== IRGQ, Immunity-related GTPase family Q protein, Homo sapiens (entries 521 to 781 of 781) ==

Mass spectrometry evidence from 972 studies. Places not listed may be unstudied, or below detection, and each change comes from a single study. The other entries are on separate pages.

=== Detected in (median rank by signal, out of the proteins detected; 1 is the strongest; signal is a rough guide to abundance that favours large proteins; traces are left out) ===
- mammary epithelial and breast cancer cell lines; #2700 of 4300 (1 study)
- diffuse intrinsic pontine glioma cells; #2600 of 4100 (1 study)
- honeycomb cyst airway; #2400 of 3500 (1 study)
- iPSC-derived cardiac cells; #3400 of 6800 (1 study)
- A375R cells; #3100 of 5600 (1 study)
- skin-derived mast cells; #2600 of 4100 (1 study)
- SIG-M5 cells; #3100 of 5800 (1 study)
- LOUCY cells; #2500 of 3600 (1 study)
- RPTEC/TERT1 cells; #2600 of 4000 (1 study)
- HaCaT cells (Homo sapiens with Human alphaherpesvirus 1); #3300 of 6600 (1 study)
- endothelial cells; #2700 of 4300 (1 study)
- MKL-1 cells (Homo sapiens with Merkel cell polyomavirus); #2600 of 3900 (1 study)
- SK-N-BE(2)-C cells; #2800 of 4700 (1 study)
- aortic valve; #2600 of 3800 (1 study)
- trophectoderm-like cells; #3900 of 8600 (1 study)
- PLB-985 cells; #3200 of 5900 (1 study)
- Kasumi-1 cells; #2800 of 4500 (3 studies, 2200 to 3300)
- MM6 cells; #3200 of 5900 (1 study)
- myocardium; #3300 of 6000 (1 study)
- high-grade glioma; #2900 of 4600 (1 study)
- pericytes; #3400 of 6500 (1 study)
- peripheral blood mononuclear cells; #3400 of 6300 (3 studies, 3200 to 3400)
- colorectal tumor; #3000 of 5100 (4 studies, 1700 to 3400)
- fibroblasts; #3500 of 6800 (5 studies, 1800 to 4700)
- induced hepatocytes; #3300 of 5900 (1 study)
- lung microvascular endothelial cells; #2900 of 4600 (1 study)
- NCI-H660 cells; #4200 of 9500 (1 study)
- LGG275 astrocytoma cells; #3200 of 5300 (1 study)
- pluripotent stem cells; #3300 of 5600 (1 study)
- OVCAR-8 cells; #3500 of 6300 (2 studies, 2900 to 4100)
- 451Lu cells; #2700 of 4000 (1 study)
- KBM-7 cells; #3800 of 7500 (1 study)
- SET-2 cells; #3400 of 5900 (1 study)
- kidney; #2900 of 4500 (3 studies, 1900 to 4100)
- A673 cells; #3400 of 5900 (2 studies, 2300 to 4400)
- PL-21 cells; #3300 of 5700 (1 study)
- exocrine pancreas parenchyma; #3400 of 5900 (1 study)
- NCI-H23 cells; #3300 of 5400 (2 studies, 1200 to 5300)
- temporal artery; #2900 of 4200 (1 study)
- carotid atherosclerotic plaque; #3000 of 4400 (1 study)
- ovarian carcinoma; #3000 of 4400 (1 study)
- SNU-423 cells; #3600 of 6600 (1 study)
- ME-1 cells; #3400 of 5800 (1 study)
- AMO-1 cells; #3300 of 5300 (1 study)
- HMC3 cells; #4100 of 8100 (2 studies, 3800 to 4300)
- skull bone marrow; #3000 of 4300 (1 study)
- skull; #3200 of 5100 (1 study)
- leukemic stem/progenitor cells; #4000 of 7800 (1 study)
- Flp-In T-REx 293 cells; #4100 of 8300 (1 study)
- prostate cancer organoids; #3900 of 7100 (1 study)
- KYSE-270 cells; #4200 of 8300 (1 study)
- giant cell tumor of bone cells; #3900 of 7000 (1 study)
- fibroblasts (Homo sapiens with Murine respirovirus); #4000 of 7300 (1 study)
- OCI-AML5 cells; #3600 of 5900 (1 study)
- colon cancer cells; #3700 of 6100 (1 study)
- LS1034 cells; #4200 of 7900 (1 study)
- mesangial cells; #3900 of 6800 (1 study)
- HMy2.C1R cells; #4100 of 7700 (1 study)
- NB4 cells; #3700 of 6000 (1 study)
- NT2-D1 cells; #3400 of 5000 (1 study)
- KG-1 cells; #3700 of 6000 (1 study)
- THP-1 cells (Homo sapiens with Semliki Forest virus); #3300 of 4900 (1 study)
- Capan-2 cells; #3300 of 4900 (1 study)
- colon organoids; #3500 of 5400 (2 studies, 2100 to 4900)
- EA.hy926 cells; #4200 of 7900 (2 studies, 3900 to 4600)
- DKFZ-BT66 cells; #3600 of 5700 (1 study)
- proximal tubular epithelial cells; #3800 of 6400 (1 study)
- osteoblasts; #4100 of 7100 (1 study)
- intestinal organoid monolayers (Homo sapiens with microbial community); #3900 of 6300 (1 study)
- Panc 10.05 cells; #3600 of 5500 (1 study)
- mobilized peripheral blood CD34+ cells; #4500 of 8300 (1 study)
- KM12C cells; #4100 of 6800 (1 study)
- ML-2 cells; #3800 of 5800 (1 study)
- osteosarcoma cells; #4200 of 7100 (1 study)
- HEK293T cells (Homo sapiens with Severe acute respiratory syndrome coronavirus 2); #3600 of 5200 (1 study)
- UT-7 cells; #3800 of 5900 (1 study)
- transplanted colon organoids; #4100 of 6700 (1 study)
- HEL cells; #3700 of 5500 (1 study)
- 2-cell embryo; #3900 of 6100 (1 study)
- GP2d cells; #4200 of 6700 (1 study)
- SU.86.86 cells; #4600 of 7900 (1 study)
- KM12 cells; #4200 of 6700 (1 study)
- KG-1a cells; #4000 of 6000 (1 study)
- cervical squamous cell carcinoma cells; #4200 of 6300 (1 study)
- peripheral blood leukemia cells; #4000 of 5800 (1 study)
- KM12SM cells; #4300 of 6700 (1 study)
- placenta barrier model; #4600 of 7000 (1 study)

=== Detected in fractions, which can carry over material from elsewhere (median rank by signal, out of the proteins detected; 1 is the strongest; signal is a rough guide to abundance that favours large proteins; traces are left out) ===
- iPSC-derived motor neurons, synaptosomes; #270 of 3300 (1 study)
- fetal cortex cerebroids, cellular CHAPS-soluble fraction; #330 of 2700 (1 study)
- fetal cortex cerebroids, soluble ECM fraction; #420 of 2800 (1 study)
- C91/PL cells, virions (Homo sapiens with Human T-lymphotropic virus 1); #420 of 2100 (1 study)
- Huh7 cells, culture medium; #370 of 1400 (1 study)
- fetal cortex cerebroids, insoluble extracellular matrix fraction; #500 of 2500 (1 study)
- MCF7 cells, extracellular vesicles; #560 of 2600 (1 study)
- HEK293T cells, lysosomes; #580 of 2600 (1 study)
- glioblastoma cells, culture medium; #590 of 2400 (1 study)
- IMR-90 cells, soluble fraction; #1100 of 7100 (1 study)
- HEK293 cells, soluble fraction; #840 of 4300 (1 study)
- neuroblastoma xenograft, plasma membrane; #1100 of 4400 (1 study)
- HEK293 cells, cytosol; #970 of 3500 (1 study)
- iPSC-derived cortical neurons, insoluble fraction; #950 of 3200 (1 study)
- cerebral cortex, synaptoneurosomes; #1200 of 5400 (1 study)
- foreskin fibroblasts, cytoplasm; #1300 of 5900 (1 study)
- fibroblasts, cytosol; #1500 of 6100 (1 study)
- fibroblasts, cytosol (Homo sapiens with Murine respirovirus); #1500 of 5900 (1 study)
- HEK293F cells, cytoplasm; #1700 of 5700 (1 study)

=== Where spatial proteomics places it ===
- cytosol; U2OS cells, Flp-In 293 cells, HEK293 cells, SGBS adipocytes, SGBS preadipocytes, iNeurons, iPSC-CMs, CFBE41o- cells, A549 cells

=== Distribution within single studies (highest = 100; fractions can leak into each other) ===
- haematopoietic and lymphoid cancer cell lines 100, skin cancer cell lines 77, prostate cancer cell lines 73, liver cancer cell lines 68, down to upper aerodigestive tract cancer cell lines 41
- SK-BR-3 cells 100, HCC1954 cells 70, HCC1187 cells 64, MCF7 cells 52, down to HCC1569 cells 35
- HCC1419 cells 100, BT-20 cells 72, MCF7 cells 60, CAL-51 cells 57, down to HCC38 cells 45
- cortical neurons 100, neural progenitor cells 6, induced pluripotent stem cells 2
- induced pluripotent stem cells 100, HT-29 cells 75, RKO cells 52
- MV4-11 cells 100, EOL-1 cells 98, OCI-AML2 cells 91, RS4;11 cells 90, down to SKM-1 cells 22
- SK-MEL-3 cells 100, RPMI-7951 cells 71, SK-MEL-1 cells 67, SH-4 cells 62, down to G-361 cells 43
- COR-L24 cells 100, TT cells 35, KYSE-270 cells 7, SU.86.86 cells 5
- subplate 100, striatum 87, cerebellar cortex 83, dorsal subventricular zone 71, down to spinal cord 45
- Huh7 cells 100, Hep3B cells 64, SNU-182 cells 56, SNU-387 cells 43, down to HepG2 cells 19
- SK-MEL-147 cells 100, BLM cells 87, SK-MEL-2 cells 65, Jurkat cells 61, down to NCI-H1975 cells 23
- HPAC cells 100, MIA PaCa-2 cells 84, SW1990 cells 59, PANC-1 cells 45, down to Panc 10.05 cells 23
- Huh7 cells 100, Hep3B cells 63, SNU-182 cells 56, SNU-387 cells 42, down to HepG2 cells 19
- NCI-H1975 cells culture medium 100, NCI-H23 cells culture medium 85, NCI-H1437 cells culture medium 47
- KURAMOCHI cells 100, IGROV1 cells 79, CaOV3 cells 62, SK-OV-3 cells 54, down to ES-2 cells 28
- fractions of neural stem cells: cytosol 100, whole 89, nucleus 23
- MDA-MB-231 cells 100, BT-549 cells 25, MCF10A cells 23

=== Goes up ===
- CR-1-31-B (10 nM, 36 h) vs DMSO — human A375 melanoma cells — 2.4x (n=4)
- CR-1-31-B (10 nM, 36 h) vs DMSO — BRAF-inhibitor-resistant human A375R melanoma cells selected with PLX4032 — 2.1x (n=4)
- actinomycin D + nutlin-3a vs untreated — human A549 lung carcinoma cells (lysate) — 1.7x (n=3)
- NS1 G184R vs NS1 G184 virus (dsRNA-binding mutant, F103/M106 background) — human A549 cells — 2.2x (n=6)
- bleomycin (60 ug/mL, 72 h) vs DMSO control — human A549 lung adenocarcinoma cells — 1.7x (n=5)
- cisplatin vs dimethylformamide vehicle — human A549 lung carcinoma cells — 1.5x (n=5)
- osteogenic induction for 14 days vs growth medium (day 0), mock control cells — human ASC/TERT1 adipose-derived mesenchymal stem cells carrying an empty vector — 2.3x (n=3)
- osteogenic induction for 14 days vs growth medium (day 0), control shRNA cells — human ASC/TERT1 adipose-derived mesenchymal stem cells carrying a control shRNA vector — 2x (n=3)
- EBV infection (2 days) vs uninfected — primary B cells isolated from human peripheral blood and cultured — 1.6x (n=3)
- EBV infection (4 days) vs uninfected — primary B cells isolated from human peripheral blood and cultured — 1.6x (n=3)
- EBV infection (7 days) vs uninfected — primary B cells isolated from human peripheral blood and cultured — 1.6x (n=3)
- EBV infection (14 days) vs uninfected — primary B cells isolated from human peripheral blood and cultured — 1.5x (n=3)
- 24 h after induction vs uninduced, both DMSO vehicle — chromatin fraction of human BLaER1 cells — 2.5x (n=3)
- TNFa-mix vs untreated — human Caco-2 cells — 1.7x (n=6)
- SARS-CoV-2 infection (24 h) vs mock — human Calu-3 cells — 1.3x (n=3)
- day 43 vs day 0 of differentiation — human cerebral organoids derived from stem cells — 1.4x (n=4)
- day 70 vs day 0 of differentiation — human cerebral organoids derived from stem cells — 1.7x (n=4)
- day 120 vs day 0 of differentiation — human cerebral organoids derived from stem cells — 1.5x (n=4)
- neurons vs neural progenitor cells — cortical neurons differentiated from human induced pluripotent stem cells vs neural progenitor cells differentiated from human induced pluripotent stem cells — 16x (n=6)
- cortical organoids (IDMA medium) vs undifferentiated iPSCs — 10-week cortical organoids differentiated from human induced pluripotent stem cells vs human induced pluripotent stem cells (UCLiOO017-A-1 line) — 5.6x (n=3)
- cortical organoids (BrainPhys medium) vs undifferentiated iPSCs — 10-week cortical organoids differentiated from human induced pluripotent stem cells vs human induced pluripotent stem cells (UCLiOO017-A-1 line) — 4.5x (n=3)
- FBL knockdown vs scrambled control, 48 h — cultured human cells — 1.4x (n=3)
- FBL knockdown vs scrambled control, 96 h — cultured human cells — 1.4x (n=3)
- 14 days of differentiation (PBS) vs undifferentiated — human neural stem cells differentiated in culture for 14 days vs human neural stem cells in culture — 2.5x (n=3)
- invasive carcinoma vs FOXJ1-negative epithelium — laser-microdissected epithelial cells from human fallopian tube lesions and high-grade serous carcinoma — 1.9x (n=6)
- YRDC knockdown vs control knockdown, both in high threonine medium — human GSC456 glioblastoma stem cells — 1.6x (n=4)
- auxin-induced UPF1 depletion (24 h) vs DMSO — human HCT116 cells with auxin-inducible degron-tagged UPF1 — 1.6x (n=4)
- LYSET knockout vs wild type — lysosomes purified from human HEK293T cells — 3.6x (n=3)
- HNF4A DNA-binding domain deletion vs wild type, at day 9 — hepatic progenitor cells (day 9 of differentiation) derived from human embryonic stem cells — 1.8x (n=4)
- HNF4A DNA-binding domain deletion vs wild type, at day 16 — immature hepatocytes (day 16 of differentiation) derived from human embryonic stem cells — 1.5x (n=4)
- Zika virus infection vs mock, in empty-vector control cells — human Huh7.5 hepatoma cells transduced with lentivirus — 2.1x (n=4)
- dengue virus 2 infection vs mock, in empty-vector control cells — human Huh7.5 hepatoma cells transduced with lentivirus — 1.9x (n=5)
- Inflachromene (5 days) vs untreated — proliferative early-passage human IMR90 lung fibroblasts — 1.6x (n=3)
- Ngn2-induced neurons (18 days) vs hiPSCs — human hiPSC-derived Ngn2-induced neurons vs human hiPSCs — 3.2x (n=2)
- day 6 vs day 0 of neuronal differentiation — H9 human embryonic stem cells differentiating into induced neurons by NGN2 induction — 1.5x (n=2)
- day 8 vs day 0 of neuronal differentiation — H9 human embryonic stem cells differentiating into induced neurons by NGN2 induction — 2x (n=2)
- day 10 vs day 0 of neuronal differentiation — H9 human embryonic stem cells differentiating into induced neurons by NGN2 induction — 2.1x (n=2)
- day 12 vs day 0 of neuronal differentiation — H9 human embryonic stem cells differentiating into induced neurons by NGN2 induction — 2x (n=2)
- ATG12 knockout vs wild type — day-12 induced neurons derived from human H9 embryonic stem cells — 1.4x (n=3)
- 9 days of differentiation vs undifferentiated iPSCs — human iPSC-derived NGN2-induced glial-free excitatory neurons (igNeurons) differentiated from iPSCs — 2.6x (n=3)
- day 40 neurons vs undifferentiated iPSCs — human iPSC-derived NGN2-induced glial-free excitatory neurons (igNeurons) differentiated from iPSCs — 1.8x (n=3)
- ATG12 knockout vs wild type — human H9 embryonic stem cell-derived induced neurons at day 20 of differentiation — 1.9x (n=4)
- day 7 of neuronal induction vs undifferentiated iPSCs — human iPSC-derived cells carrying doxycycline-inducible NGN2, cultured feeder-free — 5.7x (n=3)
- day 14 of neuronal induction vs undifferentiated iPSCs — human iPSC-derived cells carrying doxycycline-inducible NGN2, cultured feeder-free — 4.4x (n=3)
- pro-fibrotic conditions (no bFGF, higher seeding density) vs control (bFGF) — decellularized extracellular matrix deposited by iPSC-derived cardiac fibroblasts — 3.6x (n=3)
- day 7 of neuronal differentiation vs undifferentiated iPSCs — human KOLF2.1J iPSCs differentiated into neurons in culture — 3x (n=5)
- day 10 of neuronal differentiation vs undifferentiated iPSCs — human KOLF2.1J iPSCs differentiated into neurons in culture — 3.9x (n=5)
- day 14 of neuronal differentiation vs undifferentiated iPSCs — human KOLF2.1J iPSCs differentiated into neurons in culture — 3.4x (n=5)
- day 21 of neuronal differentiation vs undifferentiated iPSCs — human KOLF2.1J iPSCs differentiated into neurons in culture — 3.5x (n=5)
- day 28 of neuronal differentiation vs undifferentiated iPSCs — human KOLF2.1J iPSCs differentiated into neurons in culture — 3.2x (n=5)
- day 5 vs day 0 of doxycycline-induced NGN3 differentiation — human NGN3-inducible iPSC-derived neurons (NGN3m line) differentiated in culture — 2x (n=3)
- day 5 vs day 3 of doxycycline-induced NGN3 differentiation — human NGN3-inducible iPSC-derived neurons (NGN3m line) differentiated in culture — 2.6x (n=3)
- ATP6V1E1 knockdown vs non-targeting control — lysosomes isolated by Lyso-IP from human K562 CRISPRi cells (total lysosomal extract) — 4.3x (n=3)
- day 34 vs day 22 of differentiation — kidney organoids differentiated from human induced pluripotent stem cells — 1.9x (n=3)
- differentiation day 3 (72 h) vs proliferating myoblasts (day -1) — immortalized human KM155C25 skeletal muscle satellite cells — 1.5x (n=3)
- differentiation day 4 (96 h) vs proliferating myoblasts (day -1) — immortalized human KM155C25 skeletal muscle satellite cells — 1.7x (n=3)
- hepatocellular carcinoma tumor vs adjacent non-tumor tissue — liver tissue from patients with hepatocellular carcinoma — 1.7x (n=124)
- day 15 of differentiation vs day 0, wild type — human LUHMES cells differentiated towards neurons in culture — 3.9x (n=3)
- lung adenocarcinoma vs matched adjacent normal lung — surgically resected lung tissue from lung adenocarcinoma patients — 1.9x (n=22)
- TGF-β1 (10 days) vs untreated — human MCF10A cells — 1.3x (n=2)
- FGF2 (24 h) vs control — human MCF-7 breast cancer cells — 1.6x (n=3)
- MDA-MB-231 triple-negative breast cancer cells vs non-tumorigenic MCF-10A cells — human MDA-MB-231 breast cancer cells vs human MCF-10A breast epithelial cells — 4.1x (n=9)
- PMA (96 h) vs untreated — human MO3.13 oligodendroglial cell line — 1.7x (n=3)
- differentiation time point 10 vs time point 1 — human iPSC-derived patterned motor neurons — 3x (n=2)
- IGF1 supplementation vs none, day 5 of differentiation — primary human myotubes differentiated in culture from skeletal muscle myoblasts in serum-free medium — 1.5x (n=4)
- day 10 vs day 1 of differentiation, without IGF1 — primary human myotubes differentiated in culture from skeletal muscle myoblasts in serum-free medium — 1.6x (n=4)
- day 10 vs day 1 of differentiation, with IGF1 — primary human myotubes differentiated in culture from skeletal muscle myoblasts in serum-free medium — 1.6x (n=4)
- day 21 neural stem cells vs day 0 iPSCs — 3D neural stem cell spheroids derived from human SBAD2 iPSCs by neural induction vs human SBAD2 induced pluripotent stem cells — 1.8x (n=5)
- signet ring carcinoma cells vs non-cancerous epithelial cells — laser-microdissected cells from formalin-fixed prostate tissue of a patient with signet ring cell carcinoma — 1.8x (n=3)
- 12 h after enzymatic dissociation vs undissociated monolayer — human induced pluripotent stem cell-derived retinal pigment epithelium monolayers — 1.3x (n=3)
- 10 µM BPS vs DMSO (4 days) — in vitro differentiated human SGBS adipocytes — 2x (n=4)
- 10 µM TBBPS vs DMSO (4 days) — in vitro differentiated human SGBS adipocytes — 2.3x (n=4)
- 10 µM TCBPS vs DMSO (4 days) — in vitro differentiated human SGBS adipocytes — 2.2x (n=4)
- rosiglitazone vs DMSO (8 days) — in vitro differentiated human SGBS adipocytes — 1.8x (n=3); this study has 2 more such comparisons
- prostratin vs untreated — human U1 promonocytic cells latently infected with HIV-1 — 1.9x (n=3)
- DON plus prostratin vs untreated — human U1 promonocytic cells latently infected with HIV-1 — 1.4x (n=3)
- oscillatory shear stress vs static — human umbilical vein endothelial cells (HUVEC) cultured under flow or static conditions — 1.6x (n=4)

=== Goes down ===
- doxycycline-induced EWSR1-ERG knockdown vs untreated — human CHLA-25 Ewing sarcoma cells with doxycycline-inducible EWSR1-ERG shRNA — 2.1x (n=3)
- 30 days of differentiation vs undifferentiated stem cells — human neocortex-derived neuroepithelial stem cell cultures — 2.1x (n=3)
- 60 days of differentiation vs undifferentiated stem cells — human neocortex-derived neuroepithelial stem cell cultures — 4.7x (n=3)
- 90 days of differentiation vs undifferentiated stem cells — human neocortex-derived neuroepithelial stem cell cultures — 2.5x (n=3)
- 120 days of differentiation vs undifferentiated stem cells — human neocortex-derived neuroepithelial stem cell cultures — 3.5x (n=2)
- doxycycline-induced EWSR1-ERG knockdown vs untreated — human EW-3 Ewing sarcoma cells with doxycycline-inducible EWSR1-ERG shRNA — 1.6x (n=3)
- Alzheimer's disease (Braak 4-6) vs non-demented controls (Braak 0-3) — frontal cortex tissue homogenates from human donors — 1.6x (n=30)
- COX6B1 knockout vs wild type — human HEK293 cells — 1.6x (n=3)
- NDUFB10 knockout vs wild type — human HEK293T cells — 1.9x (n=3)
- MG132 (from 2 h after infection) vs no MG132, in vaccinia virus infection at 12 h — human HFFF-TERT fibroblasts — 1.3x (n=3)
- Torin vs untreated, in quintuple ER-phagy receptor knockout — day-12 induced neurons derived from human H9 embryonic stem cells — 1.3x (n=3)
- day 7 of differentiation vs day 0 iPSCs — human Ff-I01 iPSCs differentiated into hepatocyte-like cells in 2D culture — 2x (n=3)
- day 9 of differentiation vs day 0 iPSCs — human Ff-I01 iPSCs differentiated into hepatocyte-like cells in 2D culture — 2.2x (n=3)
- day 11 of differentiation vs day 0 iPSCs — human Ff-I01 iPSCs differentiated into hepatocyte-like cells in 2D culture — 2.3x (n=3)
- day 13 of differentiation vs day 0 iPSCs — human Ff-I01 iPSCs differentiated into hepatocyte-like cells in 2D culture — 2.1x (n=3); this study has 2 more such comparisons
- PMA vs untreated, in SNORD127-inactivated cells — human K562 cells with SNORD127 gene inactivated — 1.6x (n=3)
- PMA vs untreated, in SNORD91A-inactivated cells — human K562 cells with SNORD91A gene inactivated — 1.7x (n=4)
- 100 nM CG-428 (2 h) vs DMSO — human KM-12 colorectal cancer cells — 1.5x (n=3)
- co-culture with neural progenitor cells vs spheroids alone — human MCF-7 breast cancer cells FACS-sorted from 3D spheroids — 1.6x (n=4)
- BCL2 inhibitor (72 h) vs DMSO — human high-grade serous ovarian cancer cells — 1.6x (n=3)
- 500 nM brequinar (7 days) vs DMSO — human PaTu-8902 pancreatic cancer cells — 1.5x (n=3)
- day 8 vs day 0 of neuronal induction, 3D culture — human ReNcell neural stem cells differentiated into neurons — 1.5x (n=2)
- day 18 vs day 0 of neuronal induction, 3D culture — human ReNcell neural stem cells differentiated into neurons — 1.9x (n=2)
- 10 µM TBBPA vs DMSO (8 days) — in vitro differentiated human SGBS adipocytes — 1.5x (n=4)
- 10 µM TCBPA vs DMSO (8 days) — in vitro differentiated human SGBS adipocytes — 1.5x (n=4)
- retinoic acid in 10% FBS for 6 days vs undifferentiated — human SH-SY5Y neuroblastoma cells — 1.5x (n=3)
- retinoic acid then retinoic acid plus TPA in 10% FBS for 6 days vs undifferentiated — human SH-SY5Y neuroblastoma cells — 1.8x (n=3)
- SW620 vs SW480 cells — human SW620 colorectal adenocarcinoma cells vs human SW480 colorectal adenocarcinoma cells — 1.5x (n=3)
- 2% DMSO vs N2B27 medium without DMSO — human naive pluripotent stem cells differentiated in 2D culture toward trophectoderm — 1.8x

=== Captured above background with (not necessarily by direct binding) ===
- TMEM192-3xHA vs TMEM192-2xFLAG IP, in parental cells — lysosome immunoprecipitations from human 293T cells expressing tagged TMEM192 — 5.5x (n=4)
- Vn-IRGQ-Vc-GABARAPL2 pull-down vs VnVc control pull-down, untreated — anti-GFP pull-downs from human HEK293T cells expressing Vn-IRGQ and Vc-GABARAPL2 vs anti-GFP pull-downs from human HEK293T cells expressing VnVc-ORF control — 3200x (n=3, technical repeats)
- Vn-IRGQ-Vc-GABARAPL2 pull-down vs VnVc control pull-down, both under EBSS starvation with bafilomycin A1 for the bait only — anti-GFP pull-downs from human HEK293T cells expressing Vn-IRGQ and Vc-GABARAPL2 vs anti-GFP pull-downs from human HEK293T cells expressing VnVc-ORF control — 2500x (n=3, technical repeats)

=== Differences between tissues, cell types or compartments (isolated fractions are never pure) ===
- density fraction 4 (endo-lysosomal-enriched EVs) vs fraction 1 (plasma membrane-enriched EVs) — extracellular vesicles isolated by density gradient from postmortem brain tissue of individuals with Alzheimer's disease — 2x lower (n=8)
- nucleus vs cytosol, resting cells — Homo sapiens CD4+ T cells — 3.3x lower (n=3)
- membrane/organelle fraction vs cytosol, resting cells — Homo sapiens CD4+ T cells — 2.4x lower (n=3)
- DCX-YFP high vs DCX-YFP negative cells, time point 1 — FACS-sorted cells from human cerebral organoids carrying a DCX-YFP reporter — 3.7x higher (n=3)
- supermeres vs extracellular vesicle pellet, 2D culture — conditioned medium of human DiFi colorectal cancer cells — quantified only in Supermere 2D (n=3)
- immortalized HCMEC/D3 cells vs primary HBMVEC — Homo sapiens — 3.8x lower (n=3)
- HCT116 vs HCT15 cells, both with BSA vehicle — Homo sapiens — 1.5x lower (n=6)
- nuclear fraction vs cytoplasmic fraction — Homo sapiens HEK293F cells — quantified only in cytoplasm input (n=4)
- microsomes vs cell lysate — human HEK293T cells expressing cleavable epitope-tagged REEP5 — 1.5x lower (n=3)
- HepG2 cells vs PH5CH hepatocytes — Homo sapiens — 1.9x lower (n=3)
- HLE cells vs PH5CH hepatocytes — Homo sapiens — 1.8x lower (n=3)
- HT-29 cells vs iPSCs — Homo sapiens — 1.3x lower (n=3)
- Huh-7 Lunet hepatoma cells vs HEK293 cells — Homo sapiens — 4.8x higher (n=4)
- 100,000 g pellet vs 10,000 g pellet — extracellular vesicles from conditioned medium of human Jurkat cells — 2.3x higher (n=3)
- KURAMOCHI vs OVSAHO cells — Homo sapiens — 2.4x higher (n=6)
- KURAMOCHI vs NIHOVCAR3 cells — Homo sapiens — 2.7x higher (n=6)
- KURAMOCHI vs CAOV3 cells — Homo sapiens — 1.6x higher (n=6)
- nucleus vs whole cell input — human neural stem cells — 3.5x lower (n=4)
- nucleus vs cytosol — human neural stem cells — 4.3x lower (n=4)
- hSYN1::dTomato+ neurons vs SOX2::EGFP+ progenitors at day 40 — Homo sapiens — 2x higher (n=3)
- hSYN1::dTomato+ neurons vs SOX2::EGFP+ progenitors at day 60 — Homo sapiens — 1.9x higher (n=3)
- hSYN1::dTomato+ neurons vs SOX2::EGFP+ progenitors at day 90 — Homo sapiens — 1.9x higher (n=3)
- hSYN1::dTomato+ neurons vs SOX2::EGFP+ progenitors at day 120 — Homo sapiens — 1.8x higher (n=3)
- PC3 vs 22RV1 cells, both vehicle controls in full medium — Homo sapiens — 2.6x lower (n=2)
- RKO cells vs iPSCs — Homo sapiens — 1.9x lower (n=3)
- white matter vs cortex in control brain — laser-microdissected formalin-fixed post-mortem human brain tissue — 2.1x higher (n=3)

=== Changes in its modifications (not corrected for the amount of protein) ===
- K379 acetylation (Q8WZA9): HDAC3 knockout with catalytically inactive HDAC3 vs wild type — human HAP1 cells — 1.4x lower (n=3)
- S403 phosphorylation (Q8WZA9): Prostetin (250 nM, 1 h) vs DMSO, both stimulated with bFGF — human D425 medulloblastoma cells — 1.5x lower (n=3)